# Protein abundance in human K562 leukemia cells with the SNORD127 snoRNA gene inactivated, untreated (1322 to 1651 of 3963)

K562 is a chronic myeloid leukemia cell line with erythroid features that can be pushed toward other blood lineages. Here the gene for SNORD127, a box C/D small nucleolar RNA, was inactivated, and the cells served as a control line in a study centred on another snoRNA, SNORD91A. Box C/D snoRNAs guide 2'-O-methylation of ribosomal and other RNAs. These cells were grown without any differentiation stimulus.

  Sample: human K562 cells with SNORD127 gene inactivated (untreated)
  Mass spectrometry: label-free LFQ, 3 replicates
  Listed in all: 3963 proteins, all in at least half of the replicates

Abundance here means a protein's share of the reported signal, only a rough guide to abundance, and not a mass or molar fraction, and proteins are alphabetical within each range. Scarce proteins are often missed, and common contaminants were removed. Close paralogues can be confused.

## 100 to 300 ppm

| gene | accession | protein |
| --- | --- | --- |
| ABCB10 | Q9NRK6 | ATP-binding cassette sub-family B member 10, mitochondrial |
| AFG3L2 | Q9Y4W6 | Mitochondrial inner membrane m-AAA protease component AFG3L2 |
| AKAP9 | Q99996 | A-kinase anchor protein 9 |
| ANXA11 | P50995 | Annexin A11 |
| AP1M1 | Q9BXS5 | AP-1 complex subunit mu-1 |
| AP3M1 | Q9Y2T2 | AP-3 complex subunit mu-1 |
| ARPC4 | P59998 | Actin-related protein 2/3 complex subunit 4 |
| ATP6V1H | Q9UI12 | V-type proton ATPase subunit H |
| B4DLN1 | B4DLN1 | Mitochondrial dicarboxylate carrier |
| BAZ1B | Q9UIG0 | Tyrosine-protein kinase BAZ1B |
| CDC5L | Q99459 | Cell division cycle 5-like protein |
| CEBPZ | Q03701 | CCAAT/enhancer-binding protein zeta |
| CELF1 | Q92879 | CUGBP Elav-like family member 1 |
| CPSF2 | Q9P2I0 | Cleavage and polyadenylation specificity factor subunit 2 |
| CSTF1 | Q05048 | Cleavage stimulation factor subunit 1 |
| DBN1 | Q16643 | Drebrin |
| DCTN2 | Q13561 | Dynactin subunit 2 |
| DHFR | P00374 | Dihydrofolate reductase |
| DNAJA3 | Q96EY1 | DnaJ homolog subfamily A member 3, mitochondrial |
| EEF2K | O00418 | Eukaryotic elongation factor 2 kinase |
| EXOSC9 | Q06265 | Exosome complex component RRP45 |
| FCGR2A/FCGR2C | P12318 | Low affinity immunoglobulin gamma Fc region receptor II-a |
| FECH | P22830 | Ferrochelatase, mitochondrial |
| FLOT2 | Q14254 | Flotillin-2 |
| GLS | O94925 | Glutaminase kidney isoform, mitochondrial |
| HK2 | P52789 | Hexokinase-2 |
| IDE | P14735 | Insulin-degrading enzyme |
| ITGB1 | P05556 | Integrin beta-1 |
| KYAT3 | Q6YP21 | Kynurenine--oxoglutarate transaminase 3 |
| LAS1L | Q9Y4W2 | Ribosomal biogenesis protein LAS1L |
| MACF1 | H3BPE1 | Microtubule actin crosslinking factor 1 |
| MAGEC2 | Q9UBF1 | Melanoma-associated antigen C2 |
| MAP1B | P46821 | Microtubule-associated protein 1B |
| MAT2B | Q9NZL9 | Methionine adenosyltransferase 2 subunit beta |
| MBNL1 | Q9NR56 | Muscleblind-like protein 1 |
| NDUFV1 | P49821 | NADH dehydrogenase [ubiquinone] flavoprotein 1, mitochondrial |
| NECAP2 | Q9NVZ3 | Adaptin ear-binding coat-associated protein 2 |
| NUP98 | P52948 | Nuclear pore complex protein Nup98-Nup96 |
| PAPSS1 | O43252 | Bifunctional 3'-phosphoadenosine 5'-phosphosulfate synthase 1 |
| PDCD11 | Q14690 | Protein RRP5 homolog |
| PDCD4 | Q53EL6 | Programmed cell death protein 4 |
| PES1 | O00541 | Pescadillo homolog |
| PFDN2 | Q9UHV9 | Prefoldin subunit 2 |
| PLD3 | Q8IV08 | 5'-3' exonuclease PLD3 |
| POLR2B | P30876 | DNA-directed RNA polymerase II subunit RPB2 |
| PPAN | Q9NQ55 | Suppressor of SWI4 1 homolog |
| PPIL2 | Q13356 | RING-type E3 ubiquitin-protein ligase PPIL2 |
| PPP1CB | P62140 | Serine/threonine-protein phosphatase PP1-beta catalytic subunit |
| PRDX5 | P30044 | Peroxiredoxin-5, mitochondrial |
| PSMD12 | O00232 | 26S proteasome non-ATPase regulatory subunit 12 |
| PSME4 | Q14997 | Proteasome activator complex subunit 4 |
| QKI | Q96PU8 | KH domain-containing RNA-binding protein QKI |
| RELA | Q04206 | Transcription factor p65 |
| RIOK2 | Q9BVS4 | Serine/threonine-protein kinase RIO2 |
| RPS6KA3 | P51812 | Ribosomal protein S6 kinase alpha-3 |
| SBDS | Q9Y3A5 | Ribosome maturation protein SBDS |
| SEC61B | P60468 | Protein transport protein Sec61 subunit beta |
| SEC63 | Q9UGP8 | Translocation protein SEC63 homolog |
| SRPRB | Q9Y5M8 | Signal recognition particle receptor subunit beta |
| SUN1 | O94901 | SUN domain-containing protein 1 |
| TACC3 | Q9Y6A5 | Transforming acidic coiled-coil-containing protein 3 |
| TFAM | Q00059 | Transcription factor A, mitochondrial |
| THOC2 | Q8NI27 | THO complex subunit 2 |
| TMOD3 | Q9NYL9 | Tropomodulin-3 |
| TOR1AIP1 | Q5JTV8 | Torsin-1A-interacting protein 1 |
| TPP2 | P29144 | Tripeptidyl-peptidase 2 |
| UBR5 | O95071 | E3 ubiquitin-protein ligase UBR5 |
| UTP15 | Q8TED0 | U3 small nucleolar RNA-associated protein 15 homolog |
| VAMP7 | P51809 | Vesicle-associated membrane protein 7 |
| WDR4 | P57081 | tRNA (guanine-N(7)-)-methyltransferase non-catalytic subunit WDR4 |
| ZC3HAV1 | Q7Z2W4 | Zinc finger CCCH-type antiviral protein 1 |
| ZMPSTE24 | O75844 | CAAX prenyl protease 1 homolog |
| ZPR1 | O75312 | Zinc finger protein ZPR1 |
| ZYX | Q15942 | Zyxin |

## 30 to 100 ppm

| gene | protein id | protein name |
| --- | --- | --- |
| AATF | Q9NY61 | Protein AATF |
| ACAA1 | P09110 | 3-ketoacyl-CoA thiolase, peroxisomal |
| ACBD5 | A0A7I2V420 | Acyl-CoA-binding domain-containing protein 5 |
| ACSM3 | Q53FZ2 | Acyl-coenzyme A synthetase ACSM3, mitochondrial |
| ACTN1 | P12814 | Alpha-actinin-1 |
| AIMP2 | Q13155 | Aminoacyl tRNA synthase complex-interacting multifunctional protein 2 |
| AKAP8L | Q9ULX6 | A-kinase anchor protein 8-like |
| ALDH2 | P05091 | Aldehyde dehydrogenase, mitochondrial |
| ANAPC7 | Q9UJX3 | Anaphase-promoting complex subunit 7 |
| AP3B1 | O00203 | AP-3 complex subunit beta-1 |
| AP3D1 | O14617 | AP-3 complex subunit delta-1 |
| APIP | Q96GX9 | Methylthioribulose-1-phosphate dehydratase |
| APOBEC3C | Q9NRW3 | DNA dC->dU-editing enzyme APOBEC-3C |
| ATP5MK | Q96IX5 | ATP synthase F(0) complex subunit k, mitochondrial |
| ATP5PD | O75947 | ATP synthase peripheral stalk subunit d, mitochondrial |
| ATP6V0A2 | Q9Y487 | V-type proton ATPase 116 kDa subunit a 2 |
| AUP1 | Q9Y679 | Lipid droplet-regulating VLDL assembly factor AUP1 |
| BLM | P54132 | RecQ-like DNA helicase BLM |
| BRD4 | O60885 | Bromodomain-containing protein 4 |
| BYSL | Q13895 | Bystin |
| CAPN2 | P17655 | Calpain-2 catalytic subunit |
| CASP3 | P42574 | Caspase-3 |
| CDK2 | P24941 | Cyclin-dependent kinase 2 |
| CISD2 | Q8N5K1 | CDGSH iron-sulfur domain-containing protein 2 |
| CLPX | O76031 | ATP-dependent clpX-like chaperone, mitochondrial |
| CMAS | Q8NFW8 | N-acylneuraminate cytidylyltransferase |
| CMYA5 | Q8N3K9 | Cardiomyopathy-associated protein 5 |
| COASY | Q13057 | Bifunctional coenzyme A synthase |
| COPS2 | P61201 | COP9 signalosome complex subunit 2 |
| CORO7-PAM16 | A0A0A6YYL4 | Coronin |
| CPPED1 | Q9BRF8 | Serine/threonine-protein phosphatase CPPED1 |
| CSK | P41240 | Tyrosine-protein kinase CSK |
| CSNK2A2 | P19784 | Casein kinase II subunit alpha' |
| CTH | P32929 | Cystathionine gamma-lyase |
| CTSB | P07858 | Cathepsin B |
| DAD1 | P61803 | Dolichyl-diphosphooligosaccharide--protein glycosyltransferase subunit DAD1 |
| DCAF13 | Q9NV06 | DDB1- and CUL4-associated factor 13 |
| DCAF7 | P61962 | DDB1- and CUL4-associated factor 7 |
| DCTN1 | Q14203 | Dynactin subunit 1 |
| DCXR | Q7Z4W1 | L-xylulose reductase |
| DDX27 | Q96GQ7 | Probable ATP-dependent RNA helicase DDX27 |
| DENR | O43583 | Density-regulated protein |
| DHCR24 | Q15392 | Delta(24)-sterol reductase |
| DNAJB11 | Q9UBS4 | DnaJ homolog subfamily B member 11 |
| DNASE2 | O00115 | Deoxyribonuclease-2-alpha |
| DNM1L | O00429 | Dynamin-1-like protein |
| DNMT1 | P26358 | DNA (cytosine-5)-methyltransferase 1 |
| DNPH1 | O43598 | 5-hydroxymethyl-dUMP N-hydrolase |
| DNTTIP2 | Q5QJE6 | Deoxynucleotidyltransferase terminal-interacting protein 2 |
| DSTN | P60981 | Destrin |
| DYNLRB1/DYNLRB2 | Q9NP97 | Dynein light chain roadblock-type 1 |
| DYNLT1 | P63172 | Dynein light chain Tctex-type 1 |
| EIF1 | P41567 | Eukaryotic translation initiation factor 1 |
| EIF2B4 | Q9UI10 | Translation initiation factor eIF2B subunit delta |
| EIF2B5 | Q13144 | Translation initiation factor eIF2B subunit epsilon |
| EIF2D | P41214 | Eukaryotic translation initiation factor 2D |
| ELP3 | Q9H9T3 | Elongator complex protein 3 |
| EPB41L2 | O43491 | Band 4.1-like protein 2 |
| EPS15 | P42566 | Epidermal growth factor receptor substrate 15 |
| ERO1A | Q96HE7 | ERO1-like protein alpha |
| ERP44 | Q9BS26 | Endoplasmic reticulum resident protein 44 |
| EXOSC1 | Q9Y3B2 | Exosome complex component CSL4 |
| EXOSC2 | Q13868 | Exosome complex component RRP4 |
| EXOSC7 | Q15024 | Exosome complex component RRP42 |
| FKBP2 | P26885 | Peptidyl-prolyl cis-trans isomerase FKBP2 |
| FTSJ3 | Q8IY81 | pre-rRNA 2'-O-ribose RNA methyltransferase FTSJ3 |
| GALNT2 | Q10471 | Polypeptide N-acetylgalactosaminyltransferase 2 |
| GAR1 | Q9NY12 | H/ACA ribonucleoprotein complex subunit 1 |
| GATA1 | P15976 | Erythroid transcription factor |
| GATAD2A | Q86YP4 | Transcriptional repressor p66-alpha |
| GDI1 | P31150 | Rab GDP dissociation inhibitor alpha |
| GET3 | O43681 | ATPase GET3 |
| GET4 | Q7L5D6 | Golgi to ER traffic protein 4 homolog |
| GIT1 | Q9Y2X7 | ARF GTPase-activating protein GIT1 |
| GNB1 | P62873 | Guanine nucleotide-binding protein G(I)/G(S)/G(T) subunit beta-1 |
| GNL2 | Q13823 | Nucleolar GTP-binding protein 2 |
| GNPDA1 | P46926 | Glucosamine-6-phosphate deaminase 1 |
| GORASP2 | Q9H8Y8 | Golgi reassembly-stacking protein 2 |
| GSTK1 | Q9Y2Q3 | Glutathione S-transferase kappa 1 |
| GTF2F2 | P13984 | General transcription factor IIF subunit 2 |
| GTPBP1 | O00178 | GTP-binding protein 1 |
| HDLBP | Q00341 | Vigilin |
| HEBP2 | Q9Y5Z4 | Heme-binding protein 2 |
| HEXB | P07686 | Beta-hexosaminidase subunit beta |
| HLTF | Q14527 | Helicase-like transcription factor |
| IDH3B | O43837 | Isocitrate dehydrogenase [NAD] subunit beta, mitochondrial |
| IGF2BP2 | Q9Y6M1 | Insulin-like growth factor 2 mRNA-binding protein 2 |
| IGF2R | P11717 | Cation-independent mannose-6-phosphate receptor |
| ILKAP | Q9H0C8 | Integrin-linked kinase-associated serine/threonine phosphatase 2C |
| ITPA | Q9BY32 | Inosine triphosphate pyrophosphatase |
| KDM3B | Q7LBC6 | Lysine-specific demethylase 3B |
| LAMTOR3 | Q9UHA4 | Ragulator complex protein LAMTOR3 |
| LARS2 | Q15031 | Leucine--tRNA ligase, mitochondrial |
| LETM1 | O95202 | Mitochondrial proton/calcium exchanger protein |
| LIG1 | P18858 | DNA ligase 1 |
| LLPH | Q9BRT6 | Protein LLP homolog |
| LSM3 | P62310 | U6 snRNA-associated Sm-like protein LSm3 |
| LSM6 | P62312 | U6 snRNA-associated Sm-like protein LSm6 |
| MAP1LC3B/MAP1LC3B2/MAP1LC3A | Q9GZQ8 | Microtubule-associated protein 1 light chain 3 beta |
| MAP2K1 | Q02750 | Dual specificity mitogen-activated protein kinase kinase 1 |
| MCCC2 | Q9HCC0 | Methylcrotonoyl-CoA carboxylase beta chain, mitochondrial |
| MDC1 | Q14676 | Mediator of DNA damage checkpoint protein 1 |
| MEMO1 | Q9Y316 | Protein MEMO1 |
| MEPCE | Q7L2J0 | 7SK snRNA methylphosphate capping enzyme |
| METAP1 | P53582 | Methionine aminopeptidase 1 |
| METAP2 | P50579 | Methionine aminopeptidase 2 |
| MGST3 | O14880 | Glutathione S-transferase 3, mitochondrial |
| MIPEP | Q99797 | Mitochondrial intermediate peptidase |
| MLEC | Q14165 | Malectin |
| MOV10 | Q9HCE1 | Helicase MOV-10 |
| MPDU1 | O75352 | Mannose-P-dolichol utilization defect 1 protein |
| MPHOSPH10 | O00566 | U3 small nucleolar ribonucleoprotein protein MPP10 |
| MPST | P25325 | 3-mercaptopyruvate sulfurtransferase |
| MRE11 | P49959 | Double-strand break repair protein MRE11 |
| MRPL2 | Q5T653 | Large ribosomal subunit protein uL2m |
| MRPS22 | P82650 | Small ribosomal subunit protein mS22 |
| MRPS9 | P82933 | Small ribosomal subunit protein uS9m |
| MTA3 | Q9BTC8 | Metastasis-associated protein MTA3 |
| MTHFD1L | Q6UB35 | Monofunctional C1-tetrahydrofolate synthase, mitochondrial |
| MTHFD2 | P13995 | Bifunctional methylenetetrahydrofolate dehydrogenase/cyclohydrolase, mitochondrial |
| NCAPG | Q9BPX3 | Condensin complex subunit 3 |
| NDRG2 | Q9UN36 | Protein NDRG2 |
| NDUFA10 | O95299 | NADH dehydrogenase [ubiquinone] 1 alpha subcomplex subunit 10, mitochondrial |
| NDUFA8 | P51970 | NADH dehydrogenase [ubiquinone] 1 alpha subcomplex subunit 8 |
| NDUFS3 | O75489 | NADH dehydrogenase [ubiquinone] iron-sulfur protein 3, mitochondrial |
| NGLY1 | Q96IV0 | Peptide-N(4)-(N-acetyl-beta-glucosaminyl)asparagine amidase |
| NHP2 | Q9NX24 | H/ACA ribonucleoprotein complex subunit 2 |
| NOC3L | Q8WTT2 | Nucleolar complex protein 3 homolog |
| NOP14 | P78316 | Nucleolar protein 14 |
| NPLOC4 | Q8TAT6 | Nuclear protein localization protein 4 homolog |
| NRBP1 | Q9UHY1 | Nuclear receptor-binding protein |
| NSF | P46459 | Vesicle-fusing ATPase |
| NTMT1 | Q9BV86 | N-terminal Xaa-Pro-Lys N-methyltransferase 1 |
| NTPCR | Q9BSD7 | Cancer-related nucleoside-triphosphatase |
| NUBP2 | Q9Y5Y2 | Cytosolic Fe-S cluster assembly factor NUBP2 |
| NUP133 | Q8WUM0 | Nuclear pore complex protein Nup133 |
| NUP153 | P49790 | Nuclear pore complex protein Nup153 |
| NUP37 | Q8NFH4 | Nucleoporin Nup37 |
| NUP50 | Q9UKX7 | Nuclear pore complex protein Nup50 |
| NUP58 | Q9BVL2 | Nucleoporin p58/p45 |
| NUP85 | Q9BW27 | Nuclear pore complex protein Nup85 |
| OPA1 | O60313 | Dynamin-like GTPase OPA1, mitochondrial |
| OSBP | P22059 | Oxysterol-binding protein 1 |
| OSGEP | Q9NPF4 | tRNA N6-adenosine threonylcarbamoyltransferase |
| OXA1L | Q15070 | Mitochondrial inner membrane protein OXA1L |
| PACSIN2 | Q9UNF0 | Protein kinase C and casein kinase substrate in neurons protein 2 |
| PCM1 | A0A5H1ZRS1 | Pericentriolar material 1 |
| PDCD5 | O14737 | Programmed cell death protein 5 |
| PDLIM7 | Q9NR12 | PDZ and LIM domain protein 7 |
| PGRMC1 | O00264 | Membrane-associated progesterone receptor component 1 |
| PHF5A | Q7RTV0 | PHD finger-like domain-containing protein 5A |
| PITPNB | P48739 | Phosphatidylinositol transfer protein beta isoform |
| PITRM1 | Q5JRX3 | Presequence protease, mitochondrial |
| PLEC | Q15149 | Plectin |
| PLXNA1 | Q9UIW2 | Plexin-A1 |
| POR | P16435 | NADPH--cytochrome P450 reductase |
| PPIE | Q9UNP9 | Peptidyl-prolyl cis-trans isomerase E |
| PPIG | Q13427 | Peptidyl-prolyl cis-trans isomerase G |
| PPP1R12A | O14974 | Protein phosphatase 1 regulatory subunit 12A |
| PPP1R8 | Q12972 | Nuclear inhibitor of protein phosphatase 1 |
| PPP2R1B | P30154 | Serine/threonine-protein phosphatase 2A 65 kDa regulatory subunit A beta isoform |
| PPP6R3 | Q5H9R7 | Serine/threonine-protein phosphatase 6 regulatory subunit 3 |
| PRKACA | P17612 | cAMP-dependent protein kinase catalytic subunit alpha |
| PRMT3 | O60678 | Protein arginine N-methyltransferase 3 |
| PRRC1 | Q96M27 | Protein PRRC1 |
| PRRC2C | Q9Y520 | Protein PRRC2C |
| PSMG2 | Q969U7 | Proteasome assembly chaperone 2 |
| PSMG3 | Q9BT73 | Proteasome assembly chaperone 3 |
| PTCD3 | Q96EY7 | Small ribosomal subunit protein mS39 |
| PTRH2 | Q9Y3E5 | Peptidyl-tRNA hydrolase 2, mitochondrial |
| PUS1 | Q9Y606 | Pseudouridylate synthase 1 homolog |
| RAB11FIP1 | Q6WKZ4 | Rab11 family-interacting protein 1 |
| RAB24 | Q969Q5 | Ras-related protein Rab-24 |
| RAD50 | Q92878 | DNA repair protein RAD50 |
| RANBP9 | Q96S59 | Ran-binding protein 9 |
| RAP2B | P61225 | Ras-related protein Rap-2b |
| RBM10 | P98175 | RNA-binding protein 10 |
| RBM27 | Q9P2N5 | RNA-binding protein 27 |
| RBM33 | Q96EV2 | RNA-binding protein 33 |
| RCL1 | Q9Y2P8 | RNA 3'-terminal phosphate cyclase-like protein |
| RCOR1 | Q9UKL0 | REST corepressor 1 |
| RFC5 | P40937 | Replication factor C subunit 5 |
| RHOC | P08134 | Rho-related GTP-binding protein RhoC |
| RIDA | P52758 | 2-iminobutanoate/2-iminopropanoate deaminase |
| RIF1 | Q5UIP0 | Telomere-associated protein RIF1 |
| RNMT | O43148 | mRNA cap guanine-N(7) methyltransferase |
| RPF2 | Q9H7B2 | Ribosome production factor 2 homolog |
| RPIA | P49247 | Ribose-5-phosphate isomerase |
| RPP30 | P78346 | Ribonuclease P protein subunit p30 |
| RRP1 | P56182 | Ribosomal RNA processing protein 1 homolog A |
| SAP18 | O00422 | Histone deacetylase complex subunit SAP18 |
| SART3 | Q15020 | Spliceosome associated factor 3, U4/U6 recycling protein |
| SBNO1 | A3KN83 | Protein strawberry notch homolog 1 |
| SCAF4 | O95104 | SR-related and CTD-associated factor 4 |
| SCAF8 | Q9UPN6 | SR-related and CTD-associated factor 8 |
| SCP2 | P22307 | Sterol carrier protein 2 |
| SDCBP | O00560 | Syntenin-1 |
| SEC11A | P67812 | Signal peptidase complex catalytic subunit SEC11A |
| SEC23B | Q15437 | Protein transport protein Sec23B |
| SEPTIN9 | Q9UHD8 | Septin-9 |
| SGTA | O43765 | Small glutamine-rich tetratricopeptide repeat-containing protein alpha |
| SH3BGRL3 | Q9H299 | SH3 domain-binding glutamic acid-rich-like protein 3 |
| SKIC8 | Q9GZS3 | Superkiller complex protein 8 |
| SKP1 | P63208 | S-phase kinase-associated protein 1 |
| SLC25A4 | P12235 | ADP/ATP translocase 1 |
| SLC2A3/SLC2A14 | P11169 | Solute carrier family 2, facilitated glucose transporter member 3 |
| SLC4A7 | Q9Y6M7 | Sodium bicarbonate cotransporter 3 |
| SLTM | Q9NWH9 | SAFB-like transcription modulator |
| SMAP2 | Q8WU79 | Stromal membrane-associated protein 2 |
| SMARCE1 | Q969G3 | SWI/SNF-related matrix-associated actin-dependent regulator of chromatin subfamily E member 1 |
| SMC3 | Q9UQE7 | Structural maintenance of chromosomes protein 3 |
| SMNDC1 | O75940 | Survival of motor neuron-related-splicing factor 30 |
| SPCS1 | Q9Y6A9 | Signal peptidase complex subunit 1 |
| SPTA1 | P02549 | Spectrin alpha chain, erythrocytic 1 |
| SPTLC1 | O15269 | Serine palmitoyltransferase 1 |
| SRI | P30626 | Sorcin |
| SRP54 | P61011 | Signal recognition particle subunit SRP54 |
| STAM | Q92783 | Signal transducing adapter molecule 1 |
| STAT1 | P42224 | Signal transducer and activator of transcription 1-alpha/beta |
| SUPV3L1 | Q8IYB8 | ATP-dependent RNA helicase SUPV3L1, mitochondrial |
| SYMPK | Q92797 | Symplekin |
| SYNE1 | Q8NF91 | Nesprin-1 |
| TBC1D22B/TBC1D22A | Q9NU19 | TBC1 domain family member 22B |
| TBL1XR1 | Q9BZK7 | F-box-like/WD repeat-containing protein TBL1XR1 |
| TFCP2 | Q12800 | Alpha-globin transcription factor CP2 |
| THOC3 | Q96J01 | THO complex subunit 3 |
| THOP1 | P52888 | Thimet oligopeptidase |
| THUMPD3 | Q9BV44 | tRNA (guanine(6)-N(2))-methyltransferase THUMP3 |
| TIMM17B | O60830 | Mitochondrial import inner membrane translocase subunit Tim17-B |
| TK1 | P04183 | Thymidine kinase, cytosolic |
| TMA16 | Q96EY4 | Translation machinery-associated protein 16 |
| TMEM165 | Q9HC07 | Putative divalent cation/proton antiporter TMEM165 |
| TMEM43 | Q9BTV4 | Transmembrane protein 43 |
| TOMM70 | O94826 | Mitochondrial import receptor subunit TOM70 |
| TPM3 | A0A087WWU8 | Tropomyosin 3 |
| TRMT10C | Q7L0Y3 | tRNA methyltransferase 10 homolog C |
| TRMT112 | Q9UI30 | Multifunctional methyltransferase subunit TRM112-like protein |
| TRMT2A | Q8IZ69 | tRNA (uracil-5-)-methyltransferase homolog A |
| TSNAX | Q99598 | Translin-associated protein X |
| TWF2 | Q6IBS0 | Twinfilin-2 |
| UBE2E3/UBE2E2 | Q969T4 | Ubiquitin-conjugating enzyme E2 E3 |
| UBE2V2 | Q15819 | Ubiquitin-conjugating enzyme E2 variant 2 |
| UBLCP1 | Q8WVY7 | Ubiquitin-like domain-containing CTD phosphatase 1 |
| UFM1 | P61960 | Ubiquitin-fold modifier 1 |
| UTP14A | Q9BVJ6 | U3 small nucleolar RNA-associated protein 14 homolog A |
| UTP3 | Q9NQZ2 | Something about silencing protein 10 |
| WASF2 | Q9Y6W5 | Actin-binding protein WASF2 |
| WDR18 | Q9BV38 | WD repeat-containing protein 18 |
| WDR74 | Q6RFH5 | WD repeat-containing protein 74 |
| WDR75 | Q8IWA0 | WD repeat-containing protein 75 |
| WRN | Q14191 | Bifunctional 3'-5' exonuclease/ATP-dependent helicase WRN |
| XPNPEP1 | Q9NQW7 | Xaa-Pro aminopeptidase 1 |
| YIPF5 | Q969M3 | Protein YIPF5 |
| YOD1 | Q5VVQ6 | Ubiquitin thioesterase OTU1 |
| ZC3H18 | Q86VM9 | Zinc finger CCCH domain-containing protein 18 |
| ZNF638 | Q14966 | Zinc finger protein 638 |